Gallus gallus E1 ubiquitin-activating enzyme (UBA7) [A0A8V1AC19]

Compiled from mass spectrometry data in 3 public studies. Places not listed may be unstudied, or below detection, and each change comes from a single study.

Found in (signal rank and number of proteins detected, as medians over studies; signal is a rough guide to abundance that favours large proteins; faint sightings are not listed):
• liver; #470 of 5300 (1 study)
• brain; #1400 of 6300 (1 study)

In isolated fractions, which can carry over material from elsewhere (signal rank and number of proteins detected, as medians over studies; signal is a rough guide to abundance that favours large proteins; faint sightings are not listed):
• DT40 cells, chromatin; #1400 of 5700 (1 study)